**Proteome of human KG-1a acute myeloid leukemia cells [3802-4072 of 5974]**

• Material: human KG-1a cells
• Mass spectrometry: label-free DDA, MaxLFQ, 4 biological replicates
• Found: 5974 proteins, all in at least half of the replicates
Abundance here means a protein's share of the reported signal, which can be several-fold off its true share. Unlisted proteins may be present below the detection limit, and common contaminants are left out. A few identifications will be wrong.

rank	gene	accession	protein_name	abundance (ppm)	detected_in
3802	MED29	Q9NX70	Mediator of RNA polymerase II transcription subunit 29	17	4/4
3803	ZFAND6	Q6FIF0	AN1-type zinc finger protein 6	17	4/4
3804	CLK1	P49759	Dual specificity protein kinase CLK1	17	3/4
3805	GTF2A1	P52655	Transcription initiation factor IIA subunit 1	17	4/4
3806	MNAT1	P51948	CDK-activating kinase assembly factor MAT1	17	4/4
3807	ZNF830	Q96NB3	Zinc finger protein 830	17	4/4
3808	ITM2B	Q9Y287	Integral membrane protein 2B	17	4/4
3809	PHKA2	P46019	Phosphorylase b kinase regulatory subunit alpha, liver isoform	17	4/4
3810	ERGIC3	Q9Y282	Endoplasmic reticulum-Golgi intermediate compartment protein 3	17	4/4
3811	SLC43A1	O75387	Large neutral amino acids transporter small subunit 3	17	4/4
3812	RETSAT	Q6NUM9	All-trans-retinol 13,14-reductase	17	4/4
3813	SCARB1	Q8WTV0	Scavenger receptor class B member 1	17	4/4
3814	PIAS1	O75925	E3 SUMO-protein ligase PIAS1	17	4/4
3815	MARK3	P27448	MAP/microtubule affinity-regulating kinase 3	17	4/4
3816	SLAIN2	Q9P270	SLAIN motif-containing protein 2	17	4/4
3817	NDUFAF7	Q7L592	Protein arginine methyltransferase NDUFAF7, mitochondrial	17	4/4
3818	ARL2	P36404	ADP-ribosylation factor-like protein 2	17	4/4
3819	FGFR1OP2	Q9NVK5	FGFR1 oncogene partner 2	17	4/4
3820	HDDC2	Q7Z4H3	5'-deoxynucleotidase HDDC2	17	4/4
3821	PTCD1	O75127	Pentatricopeptide repeat-containing protein 1, mitochondrial	17	4/4
3822	ALKBH5	Q6P6C2	RNA demethylase ALKBH5	17	4/4
3823	CCNL1	Q9UK58	Cyclin-L1	17	4/4
3824	FLOT2	Q14254	Flotillin-2	17	4/4
3825	RHOT1	Q8IXI2	Mitochondrial Rho GTPase 1	17	4/4
3826	GALE	Q14376	UDP-glucose 4-epimerase	17	4/4
3827	RASA2	Q15283	Ras GTPase-activating protein 2	17	4/4
3828	STX17	P56962	Syntaxin-17	17	4/4
3829	MRPL24	Q96A35	Large ribosomal subunit protein uL24m	17	4/4
3830	SYF2	O95926	Pre-mRNA-splicing factor SYF2	17	4/4
3831	CDCA8	Q53HL2	Borealin	17	4/4
3832	CRACR2A	Q9BSW2	EF-hand calcium-binding domain-containing protein 4B	17	4/4
3833	AAR2	Q9Y312	Protein AAR2 homolog	17	4/4
3834	TRMT11	Q7Z4G4	tRNA (guanine(10)-N(2))-methyltransferase TRMT11	17	4/4
3835	MTHFS	P49914	5-formyltetrahydrofolate cyclo-ligase	17	4/4
3836	ZBTB16	Q05516	Zinc finger and BTB domain-containing protein 16	17	4/4
3837	PRKD3	O94806	Serine/threonine-protein kinase D3	17	4/4
3838	ZFPL1	O95159	Zinc finger protein-like 1	17	4/4
3839	CASP6	P55212	Caspase-6	17	4/4
3840	PSTPIP2	Q9H939	Proline-serine-threonine phosphatase-interacting protein 2	17	4/4
3841	TDP2	O95551	Tyrosyl-DNA phosphodiesterase 2	17	4/4
3842	SPINT2	O43291	Kunitz-type protease inhibitor 2	17	4/4
3843	FLAD1	Q8NFF5	FAD synthase	17	4/4
3844	STEAP3	Q658P3	Metalloreductase STEAP3	17	4/4
3845	SORL1	Q92673	Sortilin-related receptor	17	4/4
3846	ITPK1	Q13572	Inositol-tetrakisphosphate 1-kinase	17	4/4
3847	OBI1	Q5W0B1	ORC ubiquitin ligase 1	17	4/4
3848	CBX2	Q14781	Chromobox protein homolog 2	17	4/4
3849	MRPL28	Q13084	Large ribosomal subunit protein bL28m	17	4/4
3850	MPHOSPH6	Q99547	M-phase phosphoprotein 6	17	4/4
3851	RWDD1	Q9H446	RWD domain-containing protein 1	16	4/4
3852	DIP2B	Q9P265	Disco-interacting protein 2 homolog B	16	4/4
3853	ELMOD2	Q8IZ81	ELMO domain-containing protein 2	16	4/4
3854	HMCES	Q96FZ2	Abasic site processing protein HMCES	16	4/4
3855	PMF1	Q6P1K2	Polyamine-modulated factor 1	16	4/4
3856	HIP1R	O75146	Huntingtin-interacting protein 1-related protein	16	4/4
3857	CFAP20	Q9Y6A4	Cilia- and flagella-associated protein 20	16	4/4
3858	ISOC2	Q96AB3	Isochorismatase domain-containing protein 2	16	4/4
3859	NR2C2AP	Q86WQ0	Nuclear receptor 2C2-associated protein	16	4/4
3860	EI24	O14681	Etoposide-induced protein 2.4 homolog	16	4/4
3861	PAXBP1	Q9Y5B6	PAX3- and PAX7-binding protein 1	16	4/4
3862	COX7A2L	O14548	Cytochrome c oxidase subunit 7A2-like, mitochondrial	16	4/4
3863	DCTN6	O00399	Dynactin subunit 6	16	4/4
3864	SMARCAL1	Q9NZC9	SWI/SNF-related matrix-associated actin-dependent regulator of chromatin subfamily A-like protein 1	16	4/4
3865	RPS6KA5	O75582	Ribosomal protein S6 kinase alpha-5	16	4/4
3866	XXYLT1	Q8NBI6	Xyloside xylosyltransferase 1	16	4/4
3867	TNFRSF18	Q9Y5U5	Tumor necrosis factor receptor superfamily member 18	16	4/4
3868	ZBTB7A	O95365	Zinc finger and BTB domain-containing protein 7A	16	4/4
3869	CXorf38	Q8TB03	Uncharacterized protein CXorf38	16	4/4
3870	IL1RAP	Q9NPH3	Interleukin-1 receptor accessory protein	16	4/4
3871	SEPHS2	Q99611	Selenide, water dikinase 2	16	4/4
3872	BRD8	Q9H0E9	Bromodomain-containing protein 8	16	4/4
3873	SLFN11	Q7Z7L1	Schlafen family member 11	16	4/4
3874	IRAK3	Q9Y616	Interleukin-1 receptor-associated kinase 3	16	4/4
3875	ERCC3	P19447	General transcription and DNA repair factor IIH helicase/translocase subunit XPB	16	4/4
3876	PNISR	Q8TF01	Arginine/serine-rich protein PNISR	16	4/4
3877	ENG	P17813	Endoglin	16	4/4
3878	HDDC3	Q8N4P3	Guanosine-3',5'-bis(diphosphate) 3'-pyrophosphohydrolase MESH1	16	4/4
3879	MIF4GD	A9UHW6	MIF4G domain-containing protein	16	3/4
3880	PNPLA6	Q8IY17	Patatin-like phospholipase domain-containing protein 6	16	4/4
3881	TAF6	P49848	Transcription initiation factor TFIID subunit 6	16	4/4
3882	MCM3AP	O60318	Germinal-center associated nuclear protein	16	4/4
3883	PI4KB	Q9UBF8	Phosphatidylinositol 4-kinase beta	16	4/4
3884	DAGLB	Q8NCG7	Diacylglycerol lipase-beta	16	4/4
3885	LAGE3	Q14657	EKC/KEOPS complex subunit LAGE3	16	4/4
3886	WDR48	Q8TAF3	WD repeat-containing protein 48	16	4/4
3887	DYNLT1	P63172	Dynein light chain Tctex-type 1	16	4/4
3888	KDM5C	P41229	Lysine-specific demethylase 5C	16	4/4
3889	ABT1	Q9ULW3	Activator of basal transcription 1	16	4/4
3890	CAMSAP1	Q5T5Y3	Calmodulin-regulated spectrin-associated protein 1	16	4/4
3891	BUD23	O43709	18S rRNA (guanine-N(7))-methyltransferase	16	4/4
3892	BLM	P54132	RecQ-like DNA helicase BLM	16	4/4
3893	POLR2M	Q6EEV4	DNA-directed RNA polymerase II subunit GRINL1A, isoforms 4/5	16	4/4
3894	CYBC1	Q9BQA9	Cytochrome b-245 chaperone 1	16	4/4
3895	UBE2C	O00762	Ubiquitin-conjugating enzyme E2 C	16	4/4
3896	EIF4E2	O60573	Eukaryotic translation initiation factor 4E type 2	16	4/4
3897	GPAA1	O43292	GPI-anchor transamidase component GPAA1	16	4/4
3898	FRY	Q5TBA9	Protein furry homolog	16	4/4
3899	ZMAT2	Q96NC0	Zinc finger matrin-type protein 2	16	4/4
3900	GDPGP1	Q6ZNW5	GDP-D-glucose phosphorylase 1	16	3/4
3901	RBIS	Q8N0T1	Ribosomal biogenesis factor	16	4/4
3902	UBE2R2	Q712K3	Ubiquitin-conjugating enzyme E2 R2	16	4/4
3903	GOLGA7	Q7Z5G4	Golgin subfamily A member 7	16	4/4
3904	KHDC4	Q7Z7F0	KH homology domain-containing protein 4	16	4/4
3905	NUDT16L1	Q9BRJ7	Tudor-interacting repair regulator protein	16	4/4
3906	PCYOX1	Q9UHG3	Prenylcysteine oxidase 1	16	4/4
3907	CEP350	Q5VT06	Centrosome-associated protein 350	16	4/4
3908	FIS1	Q9Y3D6	Mitochondrial fission 1 protein	16	4/4
3909	CLGN	O14967	Calmegin	16	4/4
3910	FAM169A	Q9Y6X4	Soluble lamin-associated protein of 75 kDa	16	4/4
3911	GNE	Q9Y223	Bifunctional UDP-N-acetylglucosamine 2-epimerase/N-acetylmannosamine kinase	16	4/4
3912	SLC39A3	Q9BRY0	Zinc transporter ZIP3	16	4/4
3913	STRIP1	Q5VSL9	Striatin-interacting protein 1	16	4/4
3914	SLU7	O95391	Pre-mRNA-splicing factor SLU7	16	4/4
3915	COG4	Q9H9E3	Conserved oligomeric Golgi complex subunit 4	16	4/4
3916	MED17	Q9NVC6	Mediator of RNA polymerase II transcription subunit 17	16	4/4
3917	ITGB1BP1	O14713	Integrin beta-1-binding protein 1	16	2/4
3918	UXT	Q9UBK9	Protein UXT	16	4/4
3919	ARSB	P15848	Arylsulfatase B	16	4/4
3920	RNF181	Q9P0P0	E3 ubiquitin-protein ligase RNF181	16	4/4
3921	ORAI1	Q96D31	Calcium release-activated calcium channel protein 1	16	4/4
3922	GDAP1	Q8TB36	Ganglioside-induced differentiation-associated protein 1	16	4/4
3923	DGKZ	Q13574	Diacylglycerol kinase zeta	16	4/4
3924	DUSP12	Q9UNI6	Dual specificity protein phosphatase 12	16	4/4
3925	SNUPN	O95149	Snurportin-1	16	4/4
3926	CCZ1/CCZ1B	P86791	Vacuolar fusion protein CCZ1 homolog	16	4/4
3927	TRIAP1	O43715	TP53-regulated inhibitor of apoptosis 1	16	4/4
3928	PATZ1	Q9HBE1	POZ-, AT hook-, and zinc finger-containing protein 1	16	4/4
3929	SCAP	Q12770	Sterol regulatory element-binding protein cleavage-activating protein	16	4/4
3930	STXBP5	Q5T5C0	Syntaxin-binding protein 5	16	4/4
3931	CIZ1	Q9ULV3	Cip1-interacting zinc finger protein	16	4/4
3932	TST	Q16762	Thiosulfate sulfurtransferase	16	4/4
3933	SHQ1	Q6PI26	Protein SHQ1 homolog	16	4/4
3934	SETD1A	O15047	Histone-lysine N-methyltransferase SETD1A	16	4/4
3935	WDR37	Q9Y2I8	WD repeat-containing protein 37	16	4/4
3936	RRM2B	Q7LG56	Ribonucleoside-diphosphate reductase subunit M2 B	16	4/4
3937	CLIC3	O95833	Chloride intracellular channel protein 3	16	4/4
3938	SLC39A7	Q92504	Zinc transporter SLC39A7	16	4/4
3939	JAGN1	Q8N5M9	Protein jagunal homolog 1	16	4/4
3940	SERPINB8	P50452	Serpin B8	16	4/4
3941	CREB1/CREM	P16220	Cyclic AMP-responsive element-binding protein 1	16	4/4
3942	SLMAP	Q14BN4	Sarcolemmal membrane-associated protein	15	4/4
3943	GYPC	P04921	Glycophorin-C	15	4/4
3944	GSTM4	Q03013	Glutathione S-transferase Mu 4	15	4/4
3945	ST3GAL4	Q11206	CMP-N-acetylneuraminate-beta-galactosamide-alpha-2,3-sialyltransferase 4	15	4/4
3946	FER	P16591	Tyrosine-protein kinase Fer	15	4/4
3947	MECR	Q9BV79	Enoyl-[acyl-carrier-protein] reductase, mitochondrial	15	4/4
3948	CCNA2	P20248	Cyclin-A2	15	4/4
3949	TMEM87A	Q8NBN3	Transmembrane protein 87A	15	4/4
3950	VTI1B	Q9UEU0	Vesicle transport through interaction with t-SNAREs homolog 1B	15	4/4
3951	DSN1	Q9H410	Kinetochore-associated protein DSN1 homolog	15	4/4
3952	CLIP2	Q9UDT6	CAP-Gly domain-containing linker protein 2	15	4/4
3953	SLC35F2	Q8IXU6	Solute carrier family 35 member F2	15	4/4
3954	RABIF	P47224	Guanine nucleotide exchange factor MSS4	15	4/4
3955	TRIM26	Q12899	Tripartite motif-containing protein 26	15	4/4
3956	PURA	Q00577	Transcriptional activator protein Pur-alpha	15	4/4
3957	BCAP29	Q9UHQ4	B-cell receptor-associated protein 29	15	4/4
3958	FKBPL	Q9UIM3	FK506-binding protein-like	15	4/4
3959	XPC	Q01831	DNA repair protein complementing XP-C cells	15	4/4
3960	ELP4	Q96EB1	Elongator complex protein 4	15	4/4
3961	NDUFB3	O43676	NADH dehydrogenase [ubiquinone] 1 beta subcomplex subunit 3	15	4/4
3962	IVNS1ABP	Q9Y6Y0	Influenza virus NS1A-binding protein	15	4/4
3963	OSBPL1A	Q9BXW6	Oxysterol-binding protein-related protein 1	15	4/4
3964	SYNJ2	O15056	Synaptojanin-2	15	4/4
3965	SLC39A10	Q9ULF5	Zinc transporter ZIP10	15	4/4
3966	INTS2	Q9H0H0	Integrator complex subunit 2	15	4/4
3967	CDKAL1	Q5VV42	Threonylcarbamoyladenosine tRNA methylthiotransferase	15	4/4
3968	TMEM70	Q9BUB7	Transmembrane protein 70, mitochondrial	15	4/4
3969	PPP4R3B	Q5MIZ7	Serine/threonine-protein phosphatase 4 regulatory subunit 3B	15	4/4
3970	VKORC1	Q9BQB6	Vitamin K epoxide reductase complex subunit 1	15	4/4
3971	TYW3	Q6IPR3	tRNA wybutosine-synthesizing protein 3 homolog	15	4/4
3972	IMPACT	Q9P2X3	Protein IMPACT	15	4/4
3973	BECN1	Q14457	Beclin-1	15	4/4
3974	GALT	P07902	Galactose-1-phosphate uridylyltransferase	15	4/4
3975	MCU	Q8NE86	Calcium uniporter protein, mitochondrial	15	4/4
3976	TOR1B	O14657	Torsin-1B	15	4/4
3977	OXSM	Q9NWU1	3-oxoacyl-[acyl-carrier-protein] synthase, mitochondrial	15	4/4
3978	BDH2	Q9BUT1	Dehydrogenase/reductase SDR family member 6	15	4/4
3979	TMT1A	Q9H8H3	Thiol S-methyltransferase TMT1A	15	4/4
3980	YEATS4	O95619	YEATS domain-containing protein 4	15	4/4
3981	STX18	Q9P2W9	Syntaxin-18	15	4/4
3982	GIMAP1	Q8WWP7	GTPase IMAP family member 1	15	4/4
3983	PEX3	P56589	Peroxisomal biogenesis factor 3	15	4/4
3984	EVI5L	Q96CN4	EVI5-like protein	15	4/4
3985	DNAJB14	Q8TBM8	DnaJ homolog subfamily B member 14	15	4/4
3986	TIMELESS	Q9UNS1	Protein timeless homolog	15	4/4
3987	ELOVL5	Q9NYP7	Very long chain fatty acid elongase 5	15	4/4
3988	MRPL41	Q8IXM3	Large ribosomal subunit protein mL41	15	4/4
3989	ROMO1	P60602	Reactive oxygen species modulator 1	15	3/4
3990	AFTPH	Q6ULP2	Aftiphilin	15	4/4
3991	NSMCE3	Q96MG7	Non-structural maintenance of chromosomes element 3 homolog	15	4/4
3992	CENPB	P07199	Major centromere autoantigen B	15	4/4
3993	RAD51AP1	Q96B01	RAD51-associated protein 1	15	4/4
3994	MTMR12	Q9C0I1	Myotubularin-related protein 12	15	4/4
3995	NSUN4	Q96CB9	5-cytosine rRNA methyltransferase NSUN4	15	4/4
3996	VMA21	Q3ZAQ7	Vacuolar ATPase assembly integral membrane protein VMA21	15	4/4
3997	TPM1	P09493	Tropomyosin alpha-1 chain	15	4/4
3998	MED12	Q93074	Mediator of RNA polymerase II transcription subunit 12	15	4/4
3999	HECTD4	Q9Y4D8	Probable E3 ubiquitin-protein ligase HECTD4	15	4/4
4000	ODF2	Q5BJF6	Outer dense fiber protein 2	15	4/4
4001	SHKBP1	Q8TBC3	SH3KBP1-binding protein 1	15	4/4
4002	IRGQ	Q8WZA9	Immunity-related GTPase family Q protein	15	4/4
4003	KMT5A	Q9NQR1	N-lysine methyltransferase KMT5A	15	3/4
4004	RSAD2	Q8WXG1	S-adenosylmethionine-dependent nucleotide dehydratase RSAD2	15	4/4
4005	CDKN2A/CDKN2B	P42771	Cyclin-dependent kinase inhibitor 2A	15	4/4
4006	ASL	P04424	Argininosuccinate lyase	15	4/4
4007	ZNF622	Q969S3	Cytoplasmic 60S subunit biogenesis factor ZNF622	15	4/4
4008	CLN6	Q9NWW5	Ceroid-lipofuscinosis neuronal protein 6	15	4/4
4009	CCDC167	Q9P0B6	Coiled-coil domain-containing protein 167	15	4/4
4010	SLITRK5	O94991	SLIT and NTRK-like protein 5	15	4/4
4011	GOLPH3L	Q9H4A5	Golgi phosphoprotein 3-like	15	4/4
4012	GOLGA4	Q13439	Golgin subfamily A member 4	15	4/4
4013	MEF2D	Q14814	Myocyte-specific enhancer factor 2D	15	4/4
4014	MED28	Q9H204	Mediator of RNA polymerase II transcription subunit 28	15	4/4
4015	WDR62	O43379	WD repeat-containing protein 62	15	4/4
4016	MIEN1	Q9BRT3	Migration and invasion enhancer 1	15	4/4
4017	PUDP	Q08623	Pseudouridine-5'-phosphatase	15	4/4
4018	LRRC8D	Q7L1W4	Volume-regulated anion channel subunit LRRC8D	15	4/4
4019	PRKAB1	Q9Y478	5'-AMP-activated protein kinase subunit beta-1	15	4/4
4020	NUDT8	Q8WV74	Mitochondrial coenzyme A diphosphatase NUDT8	15	4/4
4021	TMEM38B	Q9NVV0	Trimeric intracellular cation channel type B	15	4/4
4022	NSRP1	Q9H0G5	Nuclear speckle splicing regulatory protein 1	15	4/4
4023	ZNHIT2	Q9UHR6	Zinc finger HIT domain-containing protein 2	15	4/4
4024	MIS18BP1	Q6P0N0	Mis18-binding protein 1	15	4/4
4025	RB1CC1	Q8TDY2	RB1-inducible coiled-coil protein 1	15	4/4
4026	NCKIPSD	Q9NZQ3	NCK-interacting protein with SH3 domain	15	4/4
4027	ERCC6L	Q2NKX8	DNA excision repair protein ERCC-6-like	15	4/4
4028	ANK2	Q01484	Ankyrin-2	15	3/4
4029	DHX33	Q9H6R0	ATP-dependent RNA helicase DHX33	15	4/4
4030	ALAD	P13716	Delta-aminolevulinic acid dehydratase	15	4/4
4031	SHPRH	Q149N8	E3 ubiquitin-protein ligase SHPRH	15	4/4
4032	BLOC1S5	Q8TDH9	Biogenesis of lysosome-related organelles complex 1 subunit 5	15	4/4
4033	SAP30	O75446	Histone deacetylase complex subunit SAP30	15	4/4
4034	BCL11A	Q9H165	BCL11 transcription factor A	15	4/4
4035	HMG20B	Q9P0W2	SWI/SNF-related matrix-associated actin-dependent regulator of chromatin subfamily E member 1-related	15	4/4
4036	WASH3P/WASH2P/WASHC1	C4AMC7	Putative WAS protein family homolog 3	15	4/4
4037	ADO	Q96SZ5	2-aminoethanethiol dioxygenase	15	4/4
4038	ZNF146	Q15072	Zinc finger protein OZF	15	4/4
4039	WDR89	Q96FK6	WD repeat-containing protein 89	15	4/4
4040	USP16	Q9Y5T5	Ubiquitin carboxyl-terminal hydrolase 16	15	4/4
4041	MGME1	Q9BQP7	Mitochondrial genome maintenance exonuclease 1	15	4/4
4042	RAB9A	P51151	Ras-related protein Rab-9A	15	4/4
4043	NISCH	Q9Y2I1	Nischarin	15	4/4
4044	DCTN3	O75935	Dynactin subunit 3	15	4/4
4045	ASAP1	Q9ULH1	Arf-GAP with SH3 domain, ANK repeat and PH domain-containing protein 1	15	4/4
4046	ITPR3	Q14573	Inositol 1,4,5-trisphosphate-gated calcium channel ITPR3	15	4/4
4047	MARCHF5	Q9NX47	E3 ubiquitin-protein ligase MARCHF5	15	4/4
4048	RALBP1	Q15311	RalA-binding protein 1	15	4/4
4049	RAB34	Q9BZG1	Ras-related protein Rab-34	15	4/4
4050	SP1	P08047	Transcription factor Sp1	15	4/4
4051	CRACD	Q6ZU35	Capping protein-inhibiting regulator of actin dynamics	14	3/4
4052	TAMM41	Q96BW9	Phosphatidate cytidylyltransferase, mitochondrial	14	4/4
4053	CETN2	P41208	Centrin-2	14	4/4
4054	RBPJ	Q06330	Recombining binding protein suppressor of hairless	14	4/4
4055	TAF5	Q15542	Transcription initiation factor TFIID subunit 5	14	4/4
4056	ZNF330	Q9Y3S2	Zinc finger protein 330	14	4/4
4057	TAF6L	Q9Y6J9	TAF6-like RNA polymerase II p300/CBP-associated factor-associated factor 65 kDa subunit 6L	14	4/4
4058	SP110	Q9HB58	Sp110 nuclear body protein	14	4/4
4059	MAN2A1	Q16706	Alpha-mannosidase 2	14	4/4
4060	Mgu	P10746	Uroporphyrinogen-III synthase	14	4/4
4061	USF1	P22415	Upstream stimulatory factor 1	14	4/4
4062	ERLEC1	Q96DZ1	Endoplasmic reticulum lectin 1	14	4/4
4063	IER3IP1	Q9Y5U9	Immediate early response 3-interacting protein 1	14	4/4
4064	PYCARD	Q9ULZ3	Apoptosis-associated speck-like protein containing a CARD	14	4/4
4065	LRCH4	O75427	Leucine-rich repeat and calponin homology domain-containing protein 4	14	4/4
4066	CEP55	Q53EZ4	Centrosomal protein of 55 kDa	14	4/4
4067	TCF12	Q99081	Transcription factor 12	14	4/4
4068	RBM4B	Q9BQ04	RNA-binding protein 4B	14	4/4
4069	RNF138	Q8WVD3	E3 ubiquitin-protein ligase RNF138	14	4/4
4070	ATE1	O95260	Arginyl-tRNA--protein transferase 1	14	4/4
4071	KLHL6	Q8WZ60	Kelch-like protein 6	14	3/4
4072	LMAN2L	Q9H0V9	VIP36-like protein	14	4/4